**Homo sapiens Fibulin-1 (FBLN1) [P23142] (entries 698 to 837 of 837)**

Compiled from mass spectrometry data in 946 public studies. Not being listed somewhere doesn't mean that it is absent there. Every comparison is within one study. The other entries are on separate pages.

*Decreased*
* CHIR99021 plus IFN-gamma vs untreated — concentrated conditioned medium of human bone marrow-derived multipotent stromal cells cultured in serum-free medium — 1.8-fold (n=4)
* prototypic OROV BeAn infection vs mock — brain organoids derived from human induced pluripotent stem cells — 2.1-fold (n=3)
* ancestral SARS-CoV-2 (3 days) vs UV-inactivated ancestral virus — human Calu-3 lung adenocarcinoma cells — 1.3-fold (n=3)
* hESC-macrophage engraftment vs no macrophages, day 14 — engineered cardiac microtissues from human embryonic stem cell-derived cardiomyocytes and fibroblasts — 3.4-fold (n=9)
* complicated lesion vs atheromatous plaque — human carotid artery tissue — 9.6-fold (n=5)
* 1% blood spike-in vs no blood — cerebrospinal fluid from human donors — 5.1-fold (n=4)
* subarachnoid hemorrhage vs control — cerebrospinal fluid from human patients — 1.4-fold (n=4)
* doxycycline-induced EWSR1-ERG knockdown vs untreated — human CHLA-25 Ewing sarcoma cells with doxycycline-inducible EWSR1-ERG shRNA — 1.5-fold (n=3)
* cortical organoids (BrainPhys medium) vs undifferentiated iPSCs — 10-week cortical organoids differentiated from human induced pluripotent stem cells vs human induced pluripotent stem cells (UCLiOO017-A-1 line) — 4.1-fold (n=3)
* DTT vs untreated — human dermal fibroblasts — 2.7-fold (n=3)
* DTT vs no DTT, both with PDGF — human dermal fibroblasts — 2.9-fold (n=3)
* P2 + P5 peptides vs untreated — secreted proteins in serum-free culture supernatant of primary human dermal fibroblasts — quantified only in control (n=3)
* 14 days of differentiation (PBS) vs undifferentiated — human neural stem cells differentiated in culture for 14 days vs human neural stem cells in culture — 2.5-fold (n=3)
* rosiglitazone vs solvent control — adipocytes differentiated in culture from stromal vascular fraction cells of human subcutaneous adipose tissue — 3.8-fold (n=7)
* embryoid bodies vs iPSCs — embryoid bodies differentiated from human hi12 iPSCs vs human hi12 induced pluripotent stem cells — 1.8-fold (n=3)
* HSV-1 infection 36 h vs 0 h — human gingival fibroblasts cultured in vitro — 2.7-fold (n=3)
* HSV-1 infection 48 h vs 0 h — human gingival fibroblasts cultured in vitro — 2.5-fold (n=3)
* HSV-1 infection 72 h vs 0 h — human gingival fibroblasts cultured in vitro — 2.8-fold (n=3)
* KRAS G13D vs wild-type KRAS expression — human HEK293 Flp-In T-REx cells with tetracycline-induced KRAS-APEX2 fusion — 2.3-fold (n=3)
* MLN4924 vs DMSO in cysteine-free medium — human HEK293T cells — 1.6-fold (n=4)
* HNF4A DNA-binding domain deletion vs wild type, at day 9 — hepatic progenitor cells (day 9 of differentiation) derived from human embryonic stem cells — quantified only in Day 9 WT (n=4)
* HNF4A SUMO consensus motif mutant (K365R, D367A) vs wild type, at day 9 — hepatic progenitor cells (day 9 of differentiation) derived from human embryonic stem cells — quantified only in Day 9 WT (n=4)
* serum-free substitute vs fetal bovine serum at seeding, 1 week culture — 3D spheroids of primary human hepatocytes — quantified only in FBS week 1 (n=4)
* serum-free substitute vs fetal bovine serum at seeding, 2 weeks culture — 3D spheroids of primary human hepatocytes — quantified only in FBS week 2 (n=4)
* diclofenac plus interleukin-6 vs interleukin-6 alone — human HepG2 hepatoma cells — 2.2-fold (n=3)
* diclofenac vs DMSO vehicle — human HepG2 hepatoma cells — 2.2-fold (n=3)
* HCMV infection (72 h) vs mock, in wild-type cells — human HFF-1 foreskin fibroblasts — 2.9-fold (n=4)
* HCMV infection (48 h) vs mock, in ZAP knockout cells — human HFF-1 foreskin fibroblasts — 1.8-fold (n=4)
* HCMV infection (72 h) vs mock, in ZAP knockout cells — human HFF-1 foreskin fibroblasts — 2.7-fold (n=4)
* monkeypox virus infection (24 h) vs mock infection (24 h) — human HFF-1 foreskin fibroblast cells — quantified only in mock 24 h (n=5)
* vaccinia virus 6 h vs 18 h mock — human HFFF-TERT fibroblasts — 1.4-fold (n=3)
* vaccinia virus 8 h vs 18 h mock — human HFFF-TERT fibroblasts — 1.6-fold (n=3)
* vaccinia virus 12 h vs 18 h mock — human HFFF-TERT fibroblasts — 1.9-fold (n=3)
* vaccinia virus 18 h vs 18 h mock — human HFFF-TERT fibroblasts — 1.9-fold (n=3)
* vaccinia virus infection (18 h) vs mock — human HFFF-TERT fibroblasts, cell-surface glycoprotein enrichment — 2.1-fold (n=2)
* MVA infection (12 h) vs mock-infected — human HFFF-TERT telomerase-immortalised foreskin fibroblasts — 1.8-fold (n=2)
* MVA infection with cytosine arabinoside (18 h) vs mock-infected — human HFFF-TERT telomerase-immortalised foreskin fibroblasts — 1.7-fold (n=2)
* PLD3 knockout vs wild type — human HMC3 microglia cells — 1.6-fold (n=3)
* 5 uM alpha-amanitin (24 h) vs DMSO control — secretome (conditioned medium) of human Huh-7 cells — 2.1-fold (n=2)
* Inflachromene (5 days) vs untreated — proliferative early-passage human IMR90 lung fibroblasts — 2.8-fold (n=3)
* serum starvation (0.01% FBS, 1 day) vs complete medium — proliferative early-passage human IMR90 lung fibroblasts — 1.9-fold (n=3)
* 8 uM Bortezomib (4 h) vs untreated, senescent cells — human IMR90 lung fibroblasts — 2.1-fold (n=4)
* Ngn2-induced neurons (18 days) vs hiPSCs — human hiPSC-derived Ngn2-induced neurons vs human hiPSCs — 3.8-fold (n=2)
* day 1 vs day 0 of neuronal differentiation — H9 human embryonic stem cells differentiating into induced neurons by NGN2 induction — 1.9-fold (n=2)
* day 2 vs day 0 of neuronal differentiation — H9 human embryonic stem cells differentiating into induced neurons by NGN2 induction — 2.7-fold (n=2)
* day 4 vs day 0 of neuronal differentiation — H9 human embryonic stem cells differentiating into induced neurons by NGN2 induction — 1.9-fold (n=2)
* day 6 vs day 0 of neuronal differentiation — H9 human embryonic stem cells differentiating into induced neurons by NGN2 induction — 1.6-fold (n=2)
* Torin vs untreated, in quintuple ER-phagy receptor knockout — day-12 induced neurons derived from human H9 embryonic stem cells — 1.4-fold (n=3)
* day 7 of neuronal induction vs undifferentiated iPSCs — human iPSC-derived cells carrying doxycycline-inducible NGN2, cultured feeder-free — 15-fold (n=3)
* day 14 of neuronal induction vs undifferentiated iPSCs — human iPSC-derived cells carrying doxycycline-inducible NGN2, cultured feeder-free — 6.6-fold (n=3)
* iPSC 201B7 vs parental dermal fibroblasts — human induced pluripotent stem cells 201B7 vs human dermal fibroblasts HDF1388 in culture — 93-fold (n=3)
* aneurysm tissue without thrombus vs control aorta — infrarenal abdominal aorta tissue from human adults — 4.7-fold (n=5)
* day 60 vs day 5 of maturation, cTnC D65A mutant — human iPSC-derived cardiomyocytes — 2.3-fold (n=3)
* day 3 of neuronal differentiation vs undifferentiated iPSCs — human KOLF2.1J iPSCs differentiated into neurons in culture — 1.8-fold (n=5)
* day 7 of neuronal differentiation vs undifferentiated iPSCs — human KOLF2.1J iPSCs differentiated into neurons in culture — 2.5-fold (n=5)
* day 10 of neuronal differentiation vs undifferentiated iPSCs — human KOLF2.1J iPSCs differentiated into neurons in culture — 2.6-fold (n=5)
* day 14 of neuronal differentiation vs undifferentiated iPSCs — human KOLF2.1J iPSCs differentiated into neurons in culture — 4.7-fold (n=5); this study has 2 more such comparisons
* day 1 vs day 0 of doxycycline-induced NGN3 differentiation — human NGN3-inducible iPSC-derived neurons (NGN3m line) differentiated in culture — quantified only in Day 0 (n=3)
* erdafitinib-resistant vs parental — human JMSU1 bladder cancer cells — 2.3-fold (n=3)
* hypoxia (1% O2, 48 h) vs normoxia at day 20 — iPSC-derived kidney organoids at day 20 of differentiation — 2.2-fold (n=4)
* differentiation day 1 (24 h) vs proliferating myoblasts (day -1) — immortalized human KM155C25 skeletal muscle satellite cells — 1.6-fold (n=3)
* differentiation day 2 (48 h) vs proliferating myoblasts (day -1) — immortalized human KM155C25 skeletal muscle satellite cells — 2.3-fold (n=3)
* differentiation day 3 (72 h) vs proliferating myoblasts (day -1) — immortalized human KM155C25 skeletal muscle satellite cells — 2.4-fold (n=3)
* differentiation day 4 (96 h) vs proliferating myoblasts (day -1) — immortalized human KM155C25 skeletal muscle satellite cells — 2.4-fold (n=3)
* hepatocellular carcinoma vs intrahepatic cholangiocarcinoma on normal liver — fresh-frozen tumour tissue from patients with liver or bile duct cancers — 3.3-fold (n=6)
* LNCaP prostate cancer cells vs benign RWPE-1 cells, both in MEM — human LNCaP prostate cancer cells vs human RWPE-1 benign prostate epithelial cells — quantified only in RWPE-1 MEM (n=3)
* palbociclib (7 days) vs DMSO — serum-free culture medium of human MDA-MB-231 breast cancer cells — 1.6-fold (n=3)
* IGF1 supplementation vs none, day 1 of differentiation — primary human myotubes differentiated in culture from skeletal muscle myoblasts in serum-free medium — 1.7-fold (n=4)
* IGF1 supplementation vs none, day 3 of differentiation — primary human myotubes differentiated in culture from skeletal muscle myoblasts in serum-free medium — 3.1-fold (n=4)
* day 10 vs day 1 of differentiation, without IGF1 — primary human myotubes differentiated in culture from skeletal muscle myoblasts in serum-free medium — 6.8-fold (n=4)
* day 10 vs day 1 of differentiation, with IGF1 — primary human myotubes differentiated in culture from skeletal muscle myoblasts in serum-free medium — 13-fold (n=4)
* IFN-γ (24 h) vs no IFN-γ, both with PTP4A1 siRNA — human NCI-H1944 lung adenocarcinoma cells — 1.6-fold (n=3)
* IFN-γ (48 h) vs no IFN-γ, both with PTP4A1 siRNA — human NCI-H1944 lung adenocarcinoma cells — 1.3-fold (n=3)
* doxycycline-induced CDS2 knockout vs DMSO vehicle — human OMM2.5 uveal melanoma cells expressing Cas9 with a doxycycline-inducible CDS2 sgRNA — 1.9-fold (n=3)
* vvDD-IL15 vaccinia virus infection vs mock — human PANC-1 pancreatic carcinoma cells — 1.7-fold (n=4)
* vvDD-IL2 vaccinia virus infection vs mock — human PANC-1 pancreatic carcinoma cells — 1.5-fold (n=4)
* day 59 duct-like organoids vs day 13 pancreatic progenitors — pancreatic cells differentiated in vitro from human embryonic stem cell line HUES8 — 1.5-fold (n=3)
* PC3 prostate cancer cells vs benign RWPE-1 cells, both in MEM — human PC3 prostate cancer cells vs human RWPE-1 benign prostate epithelial cells — 2.1-fold (n=3)
* day 3 vs day 0 of neuronal induction, 2D culture — human ReNcell neural stem cells differentiated into neurons — 2.7-fold (n=2)
* day 8 vs day 0 of neuronal induction, 2D culture — human ReNcell neural stem cells differentiated into neurons — 2.4-fold (n=2)
* day 8 vs day 0 of neuronal induction, 3D culture — human ReNcell neural stem cells differentiated into neurons — 2.2-fold (n=2)
* day 18 vs day 0 of neuronal induction, 3D culture — human ReNcell neural stem cells differentiated into neurons — 3.9-fold (n=2)
* rosiglitazone vs DMSO (8 days) — in vitro differentiated human SGBS adipocytes — 1.5-fold (n=3)
* differentiation for 10 days vs undifferentiated, wild type — human SH-SY5Y neuroblastoma cells — 4-fold (n=3)
* lesional vs normally looking skin of psoriasis patients — skin biopsies of human volunteers and psoriasis patients — 2.2-fold (n=5)
* 2 days after wounding vs 1 day after wounding — full-thickness skin biopsies from leg wounds of healthy older adults — 1.4-fold (n=14)
* 7 days after wounding vs 1 day after wounding — full-thickness skin biopsies from leg wounds of healthy older adults — 1.5-fold (n=14)
* periprosthetic joint infection vs non-infectious arthroplasty failure — sonicate fluid from arthroplasty components removed at revision surgery from people — 2.4-fold (n=24)
* postoperative leakage vs no leakage, day 1 after surgery — postoperative abdominal drain fluid from patients after pancreatic surgery — 1.5-fold (n=14)
* postoperative leakage vs no leakage, day 3 after surgery — postoperative abdominal drain fluid from patients after pancreatic surgery — 1.5-fold (n=14)
* squamous cell carcinoma vs basal cell carcinoma — tumour interstitial fluid from human skin tumour biopsies — 3.2-fold (n=7)
* laminar shear stress vs static — human umbilical vein endothelial cells (HUVEC) cultured under flow or static conditions — 2-fold (n=4)
* laminar vs oscillatory shear stress — human umbilical vein endothelial cells (HUVEC) cultured under flow or static conditions — 2-fold (n=4)
* 1 nM R1881 for 28 h vs DMSO — human VCaP prostate cancer cells after 2 days in hormone-deprived medium — 1.5-fold (n=3)
* 100 mM ethanol for 48 h vs untreated — human VL-17A cells (HepG2 derivative overexpressing alcohol dehydrogenase and CYP2E1) — 1.6-fold (n=5)

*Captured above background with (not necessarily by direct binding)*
* C5a peptidase pull-down vs GFP alone, undiluted plasma — Strep-Tactin pull-downs from pooled human blood plasma — 3.2-fold (n=3, technical repeats)
* C5a peptidase pull-down vs GFP alone, plasma diluted to 50% — Strep-Tactin pull-downs from pooled human blood plasma — 2.4-fold (n=3, technical repeats)
* 3xFLAG-AMBRA1 pull-down vs 3xFLAG alone, both with pevonedistat — anti-FLAG pull-downs from human CHLA-266 atypical teratoid rhabdoid tumor cells — 2.4-fold (n=5)
* GFP-TRIB3 C-terminal deletion pull-down vs GFP alone — anti-GFP pull-downs from human HEK293T cells transiently expressing GFP-fusion proteins — quantified only in TRIB3 dC (n=3)
* GPER1-APEX2 proximity labelling vs APEX2-NES control — streptavidin pull-downs of biotinylated proteins from human HEK293T cells transiently expressing APEX2 fusion proteins — 17-fold (n=3)
* GPER1-APEX2 with estradiol vs APEX2-NES control — streptavidin pull-downs of biotinylated proteins from human HEK293T cells transiently expressing APEX2 fusion proteins — 17-fold (n=3)
* 3D spheres enriched for cancer stem cells vs adherent 2D culture — primary high-grade serous ovarian cancer cells derived from patient ascites and cultured ex vivo — 2.6-fold (n=10)

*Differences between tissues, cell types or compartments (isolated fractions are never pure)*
* embryonal carcinoma cells vs foreskin fibroblasts — Homo sapiens — quantified only in Fibroblasts (n=3)
* anion exchange late peak vs protein extract — guanidine-HCl extracts of thoracic aortic aneurysm tissue from patients — 2.3-fold higher (n=4)
* anion exchange early peak vs protein extract — guanidine-HCl extracts of thoracic aortic aneurysm tissue from patients — 7.5-fold higher (n=3)
* anion exchange late peak vs early peak — guanidine-HCl extracts of thoracic aortic aneurysm tissue from patients — 2.8-fold lower (n=3)
* heparin cation exchange peak vs protein extract — guanidine-HCl extracts of thoracic aortic aneurysm tissue from patients — 1.9-fold lower (n=4)
* EV-rich SEC fraction vs bulk protein SEC fraction — Homo sapiens ascites — 2.9-fold higher (n=12)
* density fraction 4 (endo-lysosomal-enriched EVs) vs fraction 1 (plasma membrane-enriched EVs) — extracellular vesicles isolated by density gradient from postmortem brain tissue of individuals with Alzheimer's disease — 2.6-fold lower (n=8)
* CAF secretome vs colorectal cancer cell secretome — Homo sapiens culture medium — 4.7-fold higher (n=9)
* P2 subpopulation vs unfractionated bulk sEVs — Homo sapiens cardiac progenitor cells extracellular vesicles — 2-fold lower (n=4)
* P3 vs P2 subpopulation — small extracellular vesicles from human cardiac progenitor cell cultures, SEC-separated — 3.8-fold higher (n=4)
* nucleus vs cytosol, resting cells — Homo sapiens CD4+ T cells — 2.9-fold higher (n=3)
* extracellular vesicles vs input CSF — Homo sapiens cerebrospinal fluid — 5.7-fold higher (n=2, technical repeats)
* cerebrospinal fluid vs blood plasma, medulloblastoma patients — Homo sapiens extracellular vesicles — 2.9-fold higher (n=3)
* embryonic stem cells vs foreskin fibroblasts — Homo sapiens — quantified only in Fibroblasts (n=3)
* epithelium overlying fibroblastic foci vs IPF alveoli — laser-capture microdissected formalin-fixed lung tissue from humans — 1.9-fold higher (n=11)
* FOXJ1-positive vs FOXJ1-negative epithelium — laser-microdissected epithelial cells from human fallopian tube lesions and high-grade serous carcinoma — 1.9-fold lower (n=25)
* fibroblastic focus vs adjacent alveoli — Homo sapiens — 8.4-fold higher (n=6)
* fibroblastic foci vs IPF alveoli — laser-capture microdissected formalin-fixed lung tissue from humans — 4.5-fold higher (n=12)
* fibroblasts vs iPSCs — Homo sapiens — 1.3-fold higher (n=3)
* foreskin fibroblasts vs H9 embryonic stem cells — Homo sapiens — 1.9-fold higher (n=3)
* foreskin fibroblasts vs HS980 embryonic stem cells — Homo sapiens — 1.8-fold higher (n=3)
* tumor cell regions vs cancer-associated fibroblast regions — Homo sapiens — 10-fold lower (n=3)
* HepG2 cells vs PH5CH hepatocytes — Homo sapiens — 2-fold lower (n=3)
* HLE cells vs PH5CH hepatocytes — Homo sapiens — 3.6-fold lower (n=3)
* HT-29 cells vs iPSCs — Homo sapiens — 13-fold lower (n=3)
* hiPS cells vs HEK293 cells, both carrying inducible KRAB-dCas9 — Homo sapiens — 7.9-fold higher (n=3)
* left atrium vs left ventricle — human heart tissue biopsies from patients undergoing mitral valve surgery — 7.8-fold higher (n=3)
* blood vessels vs alveoli — laser-microdissected formalin-fixed paraffin-embedded lung sections from people with idiopathic pulmonary fibrosis — 11-fold higher (n=3)
* MoVes vs small EVs — extracellular vesicles from human MDA-MB-231 breast cancer cells — 5.3-fold lower (n=3)
* extracellular vesicle fraction vs soluble factor fraction — serum-free conditioned medium of human MRC5 lung fibroblasts — 3.3-fold lower (n=5)
* islets vs exocrine tissue, non-pregnant — Homo sapiens — 1.6-fold lower (n=6)
* stroma vs tumor epithelium — Homo sapiens — 18-fold higher (n=15)
* RKO cells vs iPSCs — Homo sapiens — 5.8-fold lower (n=3)
* skull vs vertebra — Homo sapiens — 1.7-fold higher (n=15)
* tumor cell compartment vs stroma compartment, primary tumor — Homo sapiens — quantified only in Primary stroma (n=12)
* subacromial bursa vs supraspinatus tendon — Homo sapiens — 2.6-fold lower (n=7)
* synovial fluid vs blood plasma — Homo sapiens — 1.9-fold lower (n=9)
* extruded nanovesicles vs whole cell lysate — Homo sapiens trophectoderm stem cells — 4-fold lower (n=5)